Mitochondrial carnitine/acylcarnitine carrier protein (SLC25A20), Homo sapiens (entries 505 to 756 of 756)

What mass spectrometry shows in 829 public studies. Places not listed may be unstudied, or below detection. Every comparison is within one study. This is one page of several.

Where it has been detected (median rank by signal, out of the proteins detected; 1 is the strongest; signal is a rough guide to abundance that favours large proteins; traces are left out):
urothelial cells (Homo sapiens with BK polyomavirus) — rank 4800 of 7500 (1 study)
SNU-C5 cells — rank 4900 of 8000 (1 study)
embryoid bodies — rank 5500 of 9500 (1 study)
OV81.2 cells — rank 4800 of 7200 (1 study)
HMy2.C1R cells — rank 5000 of 7700 (1 study)
LM2 cells — rank 4800 of 7100 (1 study)
RC-K8 cells — rank 5100 of 7800 (1 study)
GAMG cells — rank 5000 of 7400 (1 study)
SW1990 cells — rank 4900 of 7000 (1 study)
mammary xenograft tumor (Homo sapiens with Mus musculus) — rank 5300 of 8100 (1 study)
fibroblasts (Homo sapiens with Murine respirovirus) — rank 5100 of 7300 (1 study)

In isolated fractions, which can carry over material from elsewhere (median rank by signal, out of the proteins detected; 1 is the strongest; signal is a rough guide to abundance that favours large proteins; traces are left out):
myeloma cell lines, cell surface — rank 100 of 850 (1 study)
RPMI 8226 cells, cell surface — rank 190 of 2900 (2 studies, 190 to 200)
myeloma plasma cells, cell surface — rank 170 of 2000 (1 study)
liver, microsomes — rank 240 of 3800 (1 study)
liver, low-speed pellet — rank 240 of 3600 (1 study)
K562 cells, SMA-resistant membranes — rank 110 of 710 (1 study)
L363 cells, cell surface — rank 240 of 3000 (1 study)
adipocytes, mitochondria — rank 220 of 2000 (1 study)
HCT116 cells, mitochondria — rank 320 of 2700 (1 study)
HL-60 cells, SMA-resistant membranes — rank 240 of 1400 (1 study)
Caco-2 cells, membranes — rank 340 of 2600 (1 study)
BEL-1 cells, cell surface — rank 340 of 2300 (1 study)
Jurkat cells, SMA-resistant membranes — rank 280 of 1500 (1 study)
glomerulus, cellular fraction — rank 360 of 2300 (1 study)
skeletal muscle, mitochondria-enriched fraction — rank 250 of 1100 (1 study)
kidney tubulointerstitium, cellular fraction — rank 370 of 2000 (1 study)
EBV B lymphoblastoid cells, cell surface — rank 460 of 2700 (1 study)
liver, RIPA-soluble fraction — rank 420 of 2200 (1 study)
hippocampus, lysis buffer extract — rank 610 of 4300 (1 study)
NCI-H358 tumoroids, extracellular matrix extract — rank 490 of 2500 (1 study)
K562 cells, mitochondria — rank 620 of 3100 (1 study)
SH-SY5Y cells, mitochondria — rank 620 of 3000 (1 study)
K562 cells, mitochondria insoluble fraction — rank 630 of 2700 (1 study)
AMO-1 cells, cell surface — rank 680 of 3000 (2 studies, 590 to 770)
induced pluripotent stem cells, mitochondria-enriched membranes — rank 720 of 3300 (1 study)
MM.1S cells, cell surface — rank 690 of 2900 (1 study)
HEK293T cells, mitochondria — rank 690 of 2700 (2 studies, 660 to 720)
BV-173 cells, cell surface — rank 660 of 2500 (1 study)
glioblastoma cells, mitochondria-associated membranes — rank 1200 of 7500 (1 study)
RS4;11 cells, cell surface — rank 730 of 2600 (1 study)
spinal cord, synaptoneurosomes — rank 1300 of 5500 (1 study)
plasma cells, cell surface — rank 1000 of 3500 (1 study)
IMR-90 cells, insoluble fraction — rank 1500 of 7300 (1 study)
retina, lysis buffer extract — rank 1200 of 4400 (1 study)
cerebral cortex, synaptoneurosomes — rank 1300 of 5400 (1 study)
IMR-90 cells, soluble fraction — rank 1600 of 7100 (1 study)
retinal pigment epithelium, mitochondria-enriched fraction — rank 1200 of 4100 (1 study)
PC-3 cells, membranes — rank 1300 of 4600 (1 study)
engineered vascular tissue, ECM-enriched extract (guanidine) — rank 1900 of 7800 (1 study)
Huh7 cells, cytoplasm — rank 1700 of 5700 (1 study)
angular gyrus, sarkosyl-insoluble fraction — rank 2200 of 7500 (1 study)

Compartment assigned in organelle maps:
mitochondrion — NCI-H1568 cells, NCI-H1975 cells, NCI-H2009 cells, NCI-H727 cells, Flp-In 293 cells, MRC-5 cells, fibroblasts, HFFF2 cells, U2OS cells, liver, HEK293 cells, SGBS adipocytes, iNeurons, iPSC-CMs, A549 cells

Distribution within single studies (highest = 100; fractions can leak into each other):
BT-549 cells 100, HCC1937 cells 74, HCC1569 cells 71, HCC70 cells 67, down to SK-BR-3 cells 32
T47D cells 100, HCC38 cells 57, HCC1419 cells 51, MDA-MB-157 cells 48, down to CAL-51 cells 35
SUM185PE cells 100, BT-549 cells 77, HCC2157 cells 72, HCC1937 cells 65, down to MDA-MB-453 cells 44
hepatocytes 100, Kupffer cells 14, hepatic stellate cells 3, liver sinusoidal endothelial cells 1
foreskin fibroblasts 100, embryoid bodies 34, induced pluripotent stem cells 34
foreskin fibroblasts 100, embryoid bodies 55, embryonic stem cells 41
foreskin fibroblasts 100, embryoid bodies 69, embryonic stem cells 46
BEL-1 cells cell surface 100, EBV B lymphoblastoid cells cell surface 78, BV-173 cells cell surface 42, RS4;11 cells cell surface 41, down to TOM-1 cells cell surface 12
SET-2 cells 100, ME-1 cells 94, KG-1a cells 86, Kasumi-1 cells 86, down to RS4;11 cells 14
SK-MEL-3 cells 100, G-361 cells 59, RPMI-7951 cells 53, A375 cells 47, down to SK-MEL-1 cells 25
TALL-104 cells 100, MOLT-13 cells 60, COG-LL-317 cells 54, COG-LL-394h cells 50, down to SEM cells 13
TT cells 100, KYSE-270 cells 36, SU.86.86 cells 35, COR-L24 cells 8
Caco-2 cells membranes 100, PNT2 cells membranes 5
iPSC-derived endothelial cells 100, HUVEC 68, induced pluripotent stem cells 17
adipocytes 100, stromal vascular fraction 37, white adipose tissue 34
HuH-1 cells 100, Huh7 cells 88, PLC/PRF/5 cells 70, HepG2 cells 68, down to PH5CH hepatocytes 9
SK-MEL-2 cells 100, K562 cells 100, NCI-H1975 cells 99, BLM cells 89, down to A431 cells 36
AsPC-1 cells 100, PANC-1 cells 52, HPAC cells 23, MIA PaCa-2 cells 18, down to Panc 10.05 cells 2
HuH-1 cells 100, Huh7 cells 88, PLC/PRF/5 cells 69, HepG2 cells 68, down to PH5CH cells 9
KURAMOCHI cells 100, NIH:OVCAR-3 cells 68, A2780 cells 60, JHOC-5 cells 59, down to IGROV1 cells 35
terminal ileum 100, proximal colon 32, distal colon 31

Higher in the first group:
6 Gy irradiation (48 h) vs untreated, in PBRM1 knockout cells, in human 1BR3-hTERT immortalized fibroblasts: 1.5× (n=2)
22Rv1 prostate cancer cells vs benign RWPE-1 cells, both in MEM, in human 22Rv1 prostate cancer cells vs human RWPE-1 benign prostate epithelial cells: 4.5× (n=3)
osteogenic induction for 14 days vs growth medium (day 0), mock control cells, in human ASC/TERT1 adipose-derived mesenchymal stem cells carrying an empty vector: 7.4× (n=3)
osteogenic induction for 14 days vs growth medium (day 0), control shRNA cells, in human ASC/TERT1 adipose-derived mesenchymal stem cells carrying a control shRNA vector: 5.9× (n=3)
adipogenic differentiation (14 days) vs undifferentiated, in human bone marrow-derived mesenchymal stromal cells expanded in culture: 2.8× (n=5)
day 25 vs day 0 of differentiation, in human cerebral organoids derived from stem cells: 1.6× (n=4)
day 43 vs day 0 of differentiation, in human cerebral organoids derived from stem cells: 1.7× (n=4)
day 70 vs day 0 of differentiation, in human cerebral organoids derived from stem cells: 1.9× (n=4)
day 120 vs day 0 of differentiation, in human cerebral organoids derived from stem cells: 2.1× (n=4)
differentiated cells vs stem cells, in differentiated epithelial cells of human colon organoids grown in vitro vs stem cells of human colon organoids grown in vitro: 1.8× (n=3)
cortical organoids (IDMA medium) vs undifferentiated iPSCs, in 10-week cortical organoids differentiated from human induced pluripotent stem cells vs human induced pluripotent stem cells (UCLiOO017-A-1 line): quantified only in IDMA organoid (n=3)
cortical organoids (BrainPhys medium) vs undifferentiated iPSCs, in 10-week cortical organoids differentiated from human induced pluripotent stem cells vs human induced pluripotent stem cells (UCLiOO017-A-1 line): quantified only in BrainPhys organoid (n=3)
14 days of differentiation (PBS) vs undifferentiated, in human neural stem cells differentiated in culture for 14 days vs human neural stem cells in culture: 1.5× (n=3)
30 days of differentiation vs undifferentiated stem cells, in human neocortex-derived neuroepithelial stem cell cultures: 2× (n=3)
60 days of differentiation vs undifferentiated stem cells, in human neocortex-derived neuroepithelial stem cell cultures: 3.3× (n=3)
90 days of differentiation vs undifferentiated stem cells, in human neocortex-derived neuroepithelial stem cell cultures: 3.8× (n=3)
120 days of differentiation vs undifferentiated stem cells, in human neocortex-derived neuroepithelial stem cell cultures: 3.9× (n=2)
rosiglitazone vs solvent control, in adipocytes differentiated in culture from stromal vascular fraction cells of human subcutaneous adipose tissue: 13× (n=7)
embryoid body differentiation vs undifferentiated stem cells, in embryoid bodies differentiated from human H9 embryonic stem cells vs human H9 embryonic stem cells: 1.3× (n=3)
YRDC knockdown vs control knockdown, both in high threonine medium, in human GSC456 glioblastoma stem cells: 1.9× (n=4)
NUP58 hypomorphic mutant clones vs empty vector control, both early passage, in human HAP1 cells: 1.4× (n=3)
gefitinib-resistant HCC827/GR vs parental HCC827, in human HCC827 lung adenocarcinoma cells: 13× (n=3)
auranofin vs untreated control, in human HCT116 colorectal carcinoma cells: 1.8× (n=3)
chronic heat stress 39 °C for 4 days vs 37 °C, wild type, in human HEK293T cells: 1.5× (n=3)
chronic heat stress 39 °C for 4 days vs 37 °C, Hsp90α knockout, in human HEK293T cells: 1.6× (n=3)
chronic heat stress 39 °C for 4 days vs 37 °C, Hsp90β knockout, in human HEK293T cells: 1.6× (n=3)
venetoclax-azacitidine resistant subline vs parental, in human HL-60 acute myeloid leukemia cells: 2.2× (n=4)
PHD2 and GSTP1 double knockout vs control, in human HT29 colorectal cancer cells: 1.8× (n=3)
MERS-CoV infection (24 h) vs mock, in human Huh7 hepatoma cells: 1.4× (n=3)
replicative senescent vs proliferative, in NP-40-insoluble fraction of human IMR90 lung fibroblasts: 1.8× (n=4)
replicative senescent vs proliferative, both ATP-supplemented, in NP-40-insoluble fraction of human IMR90 lung fibroblasts: 2.2× (n=4)
replicative senescent vs proliferative, both ATP-supplemented, in NP-40-soluble fraction of human IMR90 lung fibroblasts: 1.6× (n=4)
replicative senescent vs proliferative, in total lysate of human IMR90 lung fibroblasts: 1.7× (n=4)
Inflachromene (5 days) vs untreated, in proliferative early-passage human IMR90 lung fibroblasts: 1.7× (n=3)
induced hepatocytes vs iPSCs, both control, in induced hepatocytes differentiated from human iPSCs in culture vs human induced pluripotent stem cells: 14× (n=5)
Ngn2-induced neurons (18 days) vs hiPSCs, in human hiPSC-derived Ngn2-induced neurons vs human hiPSCs: 15× (n=2)
day 1 vs day 0 of neuronal differentiation, in H9 human embryonic stem cells differentiating into induced neurons by NGN2 induction: 2.7× (n=2)
day 2 vs day 0 of neuronal differentiation, in H9 human embryonic stem cells differentiating into induced neurons by NGN2 induction: 5× (n=2)
day 4 vs day 0 of neuronal differentiation, in H9 human embryonic stem cells differentiating into induced neurons by NGN2 induction: 7× (n=2)
day 6 vs day 0 of neuronal differentiation, in H9 human embryonic stem cells differentiating into induced neurons by NGN2 induction: 6.7× (n=2); this study has 4 more such comparisons
day 7 of neuronal induction vs undifferentiated iPSCs, in human iPSC-derived cells carrying doxycycline-inducible NGN2, cultured feeder-free: 6.4× (n=3)
day 14 of neuronal induction vs undifferentiated iPSCs, in human iPSC-derived cells carrying doxycycline-inducible NGN2, cultured feeder-free: 6.5× (n=3)
day 60 vs day 5 of maturation, wild type, in human iPSC-derived cardiomyocytes: 41× (n=3)
iPSC-derived endothelial cells (day 21) vs undifferentiated iPSCs, in human iPSC-derived endothelial cells vs human induced pluripotent stem cells: 6.1× (n=3)
day 17 of differentiation vs day 0, in human induced pluripotent stem cells differentiated into keratinocytes in culture: 2.2× (n=5)
day 3 of neuronal differentiation vs undifferentiated iPSCs, in human KOLF2.1J iPSCs differentiated into neurons in culture: 4.2× (n=5)
day 7 of neuronal differentiation vs undifferentiated iPSCs, in human KOLF2.1J iPSCs differentiated into neurons in culture: 5.7× (n=5)
day 10 of neuronal differentiation vs undifferentiated iPSCs, in human KOLF2.1J iPSCs differentiated into neurons in culture: 4.1× (n=5)
day 14 of neuronal differentiation vs undifferentiated iPSCs, in human KOLF2.1J iPSCs differentiated into neurons in culture: 4.8× (n=5)
day 21 of neuronal differentiation vs undifferentiated iPSCs, in human KOLF2.1J iPSCs differentiated into neurons in culture: 3.8× (n=5)
day 4 of differentiation vs day 0 iPSCs, in human Ff-I01 iPSCs differentiated into hepatocyte-like cells in 2D culture: 2.5× (n=2)
day 7 of differentiation vs day 0 iPSCs, in human Ff-I01 iPSCs differentiated into hepatocyte-like cells in 2D culture: 3.4× (n=3)
day 9 of differentiation vs day 0 iPSCs, in human Ff-I01 iPSCs differentiated into hepatocyte-like cells in 2D culture: 3.9× (n=3)
day 11 of differentiation vs day 0 iPSCs, in human Ff-I01 iPSCs differentiated into hepatocyte-like cells in 2D culture: 7.3× (n=3); this study has 3 more such comparisons
basal-out suspension culture vs Matrigel culture, both in differentiation medium for 6 days, in human jejunal enteroids derived from adult stem cells: 4.7× (n=4)
apical-out suspension culture vs Matrigel culture, both in differentiation medium for 6 days, in human jejunal enteroids derived from adult stem cells: 8.2× (n=4)
PMA vs untreated, in SNORD127-inactivated cells, in human K562 cells with SNORD127 gene inactivated: 1.6× (n=3)
PMA vs untreated, in SNORD98-inactivated cells, in human K562 cells with SNORD98 gene inactivated: 1.7× (n=4)
PMA vs untreated, in SNORD91A-inactivated cells, in human K562 cells with SNORD91A gene inactivated: 1.9× (n=4)
LIN28A overexpression vs empty vector, in human K562 cells stably transduced with a lentiviral vector: 1.3× (n=3)
differentiation day 2 (48 h) vs proliferating myoblasts (day -1), in immortalized human KM155C25 skeletal muscle satellite cells: 1.3× (n=3)
differentiation day 3 (72 h) vs proliferating myoblasts (day -1), in immortalized human KM155C25 skeletal muscle satellite cells: 1.4× (n=3)
differentiation day 4 (96 h) vs proliferating myoblasts (day -1), in immortalized human KM155C25 skeletal muscle satellite cells: 1.4× (n=3)
hepatocellular carcinoma vs intrahepatic cholangiocarcinoma on normal liver, in fresh-frozen tumour tissue from patients with liver or bile duct cancers: 4.3× (n=6)
LNCaP prostate cancer cells vs benign RWPE-1 cells, both in MEM, in human LNCaP prostate cancer cells vs human RWPE-1 benign prostate epithelial cells: 4.3× (n=3)
10 nM R1881 vs ethanol vehicle, in human LNCaP cells grown in charcoal-stripped serum medium: 2.8× (n=3)
day 15 of differentiation vs day 0, wild type, in human LUHMES cells differentiated towards neurons in culture: quantified only in WT day 15 (n=3)
TGF-β1 (10 days) vs untreated, in human MCF10A cells: 1.5× (n=2)
palbociclib (7 days) vs DMSO, in serum-containing medium, in human MDA-MB-231 breast cancer cells: 2.2× (n=2)
palbociclib (7 days) vs DMSO, serum-free medium for the last 24 h, in human MDA-MB-231 breast cancer cells: 2.4× (n=3)
radioresistant vs parental (radiosensitive), in human MDA-MB-231 triple-negative breast cancer cells: 1.6× (n=3)
interleukin-4 (M2a polarisation) vs M-CSF-only control, in surface proteins of human monocyte-derived macrophages differentiated in culture from CD14+ blood monocytes: 2.1× (n=2)
IGF1 supplementation vs none, day 3 of differentiation, in primary human myotubes differentiated in culture from skeletal muscle myoblasts in serum-free medium: 2.1× (n=4)
day 10 vs day 1 of differentiation, without IGF1, in primary human myotubes differentiated in culture from skeletal muscle myoblasts in serum-free medium: 1.6× (n=4)
day 10 vs day 1 of differentiation, with IGF1, in primary human myotubes differentiated in culture from skeletal muscle myoblasts in serum-free medium: 1.6× (n=4)
ALKAL2 with lorlatinib vs ALKAL2 alone, 24 h, in human NB1 neuroblastoma cells: 1.4× (n=2)
doxycycline-induced CDS2 knockout vs DMSO vehicle, in human OMM2.5 uveal melanoma cells expressing Cas9 with a doxycycline-inducible CDS2 sgRNA: 1.3× (n=3)
RMC-7977 (168 h) vs DMSO, in human PANC-1 pancreatic cancer cells: 1.7× (n=3)
5 uM brequinar (24 h) vs DMSO, in human PaTu-8988T pancreatic cancer cells: 1.4× (n=3)
PC3 prostate cancer cells vs benign RWPE-1 cells, both in MEM, in human PC3 prostate cancer cells vs human RWPE-1 benign prostate epithelial cells: 3.3× (n=3)
day 3 vs day 0 of neuronal induction, 2D culture, in human ReNcell neural stem cells differentiated into neurons: 1.8× (n=2)
day 8 vs day 0 of neuronal induction, 2D culture, in human ReNcell neural stem cells differentiated into neurons: 2.2× (n=2)
day 18 vs day 0 of neuronal induction, 2D culture, in human ReNcell neural stem cells differentiated into neurons: 2.8× (n=2)
day 3 vs day 0 of neuronal induction, 3D culture, in human ReNcell neural stem cells differentiated into neurons: 1.8× (n=2); this study has 2 more such comparisons
rosiglitazone vs DMSO (8 days), in in vitro differentiated human SGBS adipocytes: 1.7× (n=3)
10 µM TCBPS vs DMSO (8 days), in in vitro differentiated human SGBS adipocytes: 1.5× (n=4)
retinoic acid (7 days) vs vehicle, in human SH-SY5Y neuroblastoma cells: 1.7× (n=3)
differentiated vs undifferentiated, wild type, in human SH-SY5Y neuroblastoma cells: 1.8× (n=3)
retinoic acid in 10% FBS for 6 days vs undifferentiated, in human SH-SY5Y neuroblastoma cells: 3.1× (n=3)
retinoic acid then retinoic acid plus TPA in 10% FBS for 6 days vs undifferentiated, in human SH-SY5Y neuroblastoma cells: 2.2× (n=3)
retinoic acid in 3% FBS for 6 days vs undifferentiated, in human SH-SY5Y neuroblastoma cells: 3× (n=3)
retinoic acid then retinoic acid plus TPA in 3% FBS for 6 days vs undifferentiated, in human SH-SY5Y neuroblastoma cells: 1.9× (n=3)
differentiation for 10 days vs undifferentiated, wild type, in human SH-SY5Y neuroblastoma cells: 2.1× (n=3)
MZ1-resistant vs parental, in human SUM159 breast cancer cells: 1.8× (n=4)
semantic dementia vs non-demented controls, in laser-microdissected grey matter of temporal cortex from human post-mortem brain: 1.9× (n=22)
Semliki Forest virus infection vs mock, in human THP-1 cells: 2.2× (n=4)
PMA-differentiated M0 macrophages vs undifferentiated THP-1 monocytes, in PMA-differentiated human THP-1 macrophages vs human THP-1 cells: 9.9× (n=3)
100 mM ethanol for 48 h vs untreated, in human VL-17A cells (HepG2 derivative overexpressing alcohol dehydrogenase and CYP2E1): 1.5× (n=5)
TA shRNA knockdown vs wild type (10 days), in human WaGa Merkel cell carcinoma cells: 1.5× (n=3)

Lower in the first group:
EBV infection (2 days) vs uninfected, in primary B cells isolated from human peripheral blood and cultured: 1.4× (n=3)
EBV infection (4 days) vs uninfected, in primary B cells isolated from human peripheral blood and cultured: 1.5× (n=3)
EBV infection (7 days) vs uninfected, in primary B cells isolated from human peripheral blood and cultured: 1.5× (n=3)
ARDS vs healthy control, in sorted CD14++CD16- classical blood monocytes of adults: 3.3× (n=4)
3D culture vs 2D culture, in human C3A hepatocellular carcinoma cells: 2× (n=3)
primary colorectal cancer tumour vs normal colon tissue, in formalin-fixed paraffin-embedded tissue from colorectal cancer patients: 1.7× (n=16)
colorectal cancer tumor vs adjacent normal tissue, in colon tissue from colorectal cancer patients: 1.7× (n=45)
STOML2 knockout vs wild type, in mitochondria isolated from cultured human cells: quantified only in wild type (n=3)
Orf9b expression vs mock, in TOM70 knockdown cells, in human HEK293 cells grown on glucose medium: quantified only in TOM70 KD mock (n=4)
day 11 vs day 7 of culture, in human hematopoietic stem cells cultured ex vivo: quantified only in Day 7 (n=4)
HNF4A DNA-binding domain deletion vs wild type, at day 9, in hepatic progenitor cells (day 9 of differentiation) derived from human embryonic stem cells: 4× (n=4)
HNF4A DNA-binding domain deletion vs wild type, at day 16, in immature hepatocytes (day 16 of differentiation) derived from human embryonic stem cells: 4.7× (n=4)
25 µM mitragynine (24 h) vs DMSO vehicle, in human HT-29 colorectal adenocarcinoma cells: 2.4× (n=5)
50 µM mitragynine (24 h) vs DMSO vehicle, in human HT-29 colorectal adenocarcinoma cells: 1.8× (n=5)
iPSC 201B7 vs parental dermal fibroblasts, in human induced pluripotent stem cells 201B7 vs human dermal fibroblasts HDF1388 in culture: 6× (n=3)
MYLIP knockdown vs non-targeting control, in lysosomes isolated by Lyso-IP from human K562 CRISPRi cells (total lysosomal extract): 1.5× (n=3)
day 34 vs day 22 of differentiation, in kidney organoids differentiated from human induced pluripotent stem cells: 5.2× (n=3)
hepatocellular carcinoma tumor vs adjacent non-tumor tissue, in liver tissue from patients with hepatocellular carcinoma: 3.6× (n=124)
hepatocellular carcinoma tumor vs matched adjacent non-tumor tissue, in liver tissue of hepatocellular carcinoma patients: 2.3× (n=8)
lymphocyte-rich hepatocellular carcinoma vs adjacent normal tissue, in formalin-fixed paraffin-embedded liver tissue from patients with hepatocellular carcinoma: 2.9× (n=13)
hepatocellular carcinoma tumor vs adjacent non-tumorous liver, in immune cell-depleted cell pellets (tumor, hepatocyte and stromal cells) from liver tissue of patients with hepatocellular carcinoma: 1.7× (n=29)
severe alcohol-related hepatitis vs healthy liver, in RIPA-soluble protein fraction of human liver tissue: 5.2× (n=11)
alcohol-related cirrhosis vs healthy liver, in RIPA-soluble protein fraction of human liver tissue: 1.9× (n=11)
severe alcohol-related hepatitis vs alcohol-related cirrhosis, in RIPA-soluble protein fraction of human liver tissue: 2.4× (n=12)
severe alcohol-related hepatitis vs alcohol-related cirrhosis, in RIPA-insoluble protein fraction of human liver tissue: 1.7× (n=11)
lung tumor vs normal tumor-adjacent tissue, in lung tissue of non-small cell lung cancer patients: 1.7× (n=25)
CL1-5 cell line vs CL1-0 cell line, in membrane proteins from human lung adenocarcinoma cell lines: 3.7× (n=3)
MDA-MB-231 triple-negative breast cancer cells vs non-tumorigenic MCF-10A cells, in human MDA-MB-231 breast cancer cells vs human MCF-10A breast epithelial cells: 2.9× (n=9)
CAF-induced MDSC vs immature dendritic cells, in monocyte-derived myeloid cells from healthy human blood donors: 1.7× (n=3)
acinar cell carcinoma vs normal, in formalin-fixed paraffin-embedded pancreas tissue from people: 3.2× (n=9)
pancreatoblastoma vs normal, in formalin-fixed paraffin-embedded pancreas tissue from people: 5.3× (n=9)
pancreatic ductal adenocarcinoma vs normal, in formalin-fixed paraffin-embedded pancreas tissue from people: 2.6× (n=9)
JWJ-01-306 (3 days) vs DMSO, in human pancreatic ductal adenocarcinoma cells: 2.5× (n=3)
48 h after enzymatic dissociation vs undissociated monolayer, in human induced pluripotent stem cell-derived retinal pigment epithelium monolayers: 1.3× (n=3)
MPP8 knockout vs non-targeting control, in human SK-N-BE2 neuroblastoma cells expressing Cas9: quantified only in NTC control (n=3)
temozolomide for 6 days vs untreated, in human U251 glioblastoma cells under continuous temozolomide treatment: 1.9× (n=5)

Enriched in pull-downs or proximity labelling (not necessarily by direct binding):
ILS-1 probe with UV crosslinking vs DMSO, in avidin pull-downs of the soluble fraction from human A549 cells: 4.4× (n=6)
NDUFA9 pull-down vs mitochondrial-targeted control, empty vector, DMSO, in streptavidin pull-downs of mitochondrial fractions from human cultured cells expressing TurboID (BF) fusions: 2.3× (n=3)
x-alk-IAA probe with UV vs DMSO vehicle, in neutravidin pull-downs of clicked probe-labeled proteins from human epithelial cancer cells: quantified only in x-alk-IAA UV (n=4)
x-alk-IAA probe with UV vs without UV, in neutravidin pull-downs of clicked probe-labeled proteins from human epithelial cancer cells: 85× (n=4)
x-alk-TA probe with UV vs without UV, in neutravidin pull-downs of clicked probe-labeled proteins from human epithelial cancer cells: 3.4× (n=4)
wild-type GCase pull-down vs empty vector control, in anti-FLAG pull-downs from human Flp-In T-REx HEK293 cells inducibly expressing V5-FLAG-tagged GCase or empty vector: quantified only in WT GCase (n=2)
E326K GCase pull-down vs empty vector control, in anti-FLAG pull-downs from human Flp-In T-REx HEK293 cells inducibly expressing V5-FLAG-tagged GCase or empty vector: quantified only in E326K GCase (n=2)
L444P GCase pull-down vs empty vector control, in anti-FLAG pull-downs from human Flp-In T-REx HEK293 cells inducibly expressing V5-FLAG-tagged GCase or empty vector: quantified only in L444P GCase (n=2)
GFP-MGF360-21R pull-down vs GFP alone, in anti-GFP pull-downs from human HEK293 cells infected with ASFV: quantified only in MGF360-21R (n=3)
1 uM Rabazi probe vs 1 uM rabeprazole without azide, in probe-labelling pull-downs from human HEK293 MSR cells: 2.1× (n=3)
10 uM Rabazi probe vs 10 uM rabeprazole without azide, in probe-labelling pull-downs from human HEK293 MSR cells: 8.4× (n=3)
probe 2 vs Navtemadlin alone without probe, in streptavidin-enriched proteins from human SJSA-1 cells photo-crosslinked with clickable probes: quantified only in Probe 2 (n=4)
OB-b3 probe (1 µM) vs null probe (20 µM), in biotin-azide Neutravidin pull-downs of photo-crosslinked probe-labelled proteins from human SJSA-1 cells: quantified only in OB-b3 probe (n=4)
OP-1 probe (10 µM) vs null probe (20 µM), in biotin-azide Neutravidin pull-downs of photo-crosslinked probe-labelled proteins from human SJSA-1 cells: quantified only in OP-1 probe (n=4)
PP-2 probe (5 µM) vs null probe (20 µM), in biotin-azide Neutravidin pull-downs of photo-crosslinked probe-labelled proteins from human SJSA-1 cells: quantified only in PP-2 probe (n=4)
OB-b3 probe vs parent compound OB-b alone, in streptavidin-type (NeutrAvidin) enrichment of probe-labelled proteins from human SJSA-1 cells: quantified only in probe (n=4)

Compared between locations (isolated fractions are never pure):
late vs early endosomes, infected without amphotericin B, in Homo sapiens A549 cells: 4.4× higher (n=3)
primary adipocytes vs stromal vascular fraction, in Homo sapiens: 2.5× higher (n=7)
blood outgrowth endothelial cells vs umbilical vein endothelial cells, both untreated, in Homo sapiens: 2.7× higher (n=3)
density fraction 7 (mitochondria-enriched EVs) vs fraction 4 (endo-lysosomal-enriched EVs), in extracellular vesicles isolated by density gradient from postmortem brain tissue of individuals with Alzheimer's disease: 4.8× higher (n=8)
immune-enriched vs tumor-enriched cellular neighborhood, in archival FFPE triple-negative breast cancer tissue, laser-microdissected cellular neighborhoods: 1.9× higher (n=4)
membrane/organelle fraction vs cytosol, resting cells, in Homo sapiens CD4+ T cells: 3.7× higher (n=3)
fibroblasts vs iPSCs, in Homo sapiens: 2.7× higher (n=3)
foreskin fibroblasts vs H9 embryonic stem cells, in Homo sapiens: 2.4× higher (n=3)
foreskin fibroblasts vs HS980 embryonic stem cells, in Homo sapiens: 1.8× higher (n=3)
immortalized HCMEC/D3 cells vs primary HBMVEC, in Homo sapiens: 1.6× lower (n=3)
microsomes vs cell lysate, in human HEK293T cells expressing cleavable epitope-tagged SEC61b: 2.7× lower (n=3)
hepatic stellate cells vs hepatocytes, in Homo sapiens: 27× lower (n=3)
HepG2 cells vs PH5CH hepatocytes, in Homo sapiens: 7.3× higher (n=3)
HLE cells vs PH5CH hepatocytes, in Homo sapiens: 3× higher (n=3)
Huh-7 Lunet hepatoma cells vs HEK293 cells, in Homo sapiens: quantified only in Huh-7 Lunet (n=4)
HUVECs vs iPSCs, in Homo sapiens: 4.1× higher (n=3)
hiPS cells vs HEK293 cells, both carrying inducible KRAB-dCas9, in Homo sapiens: 3.6× lower (n=3)
KURAMOCHI vs OVSAHO cells, in Homo sapiens: 2.1× higher (n=6)
KURAMOCHI vs CAOV3 cells, in Homo sapiens: 2× higher (n=6)
liver sinusoidal endothelial cells vs hepatocytes, in Homo sapiens: 97× lower (n=3)
blood vessels vs alveoli, in laser-microdissected formalin-fixed paraffin-embedded lung sections from people with idiopathic pulmonary fibrosis: 5.9× higher (n=3)
ductal organoids vs exocrine tissue, in Homo sapiens: 3× lower (n=2)
RS4;11 B-ALL cells vs EBV B lymphoblastoid cells, in Homo sapiens cell surface: 1.9× lower (n=3)
type II vs type I fibers, before training, in Homo sapiens skeletal muscle: 1.8× lower (n=12)
type II vs type I fibers, before training, in Homo sapiens skeletal muscle: 1.6× lower (n=12)
subacromial bursa vs supraspinatus tendon, in Homo sapiens: 1.7× higher (n=7)
type 2 vs type 1 fibres, before training, in Homo sapiens: 1.6× lower (n=4)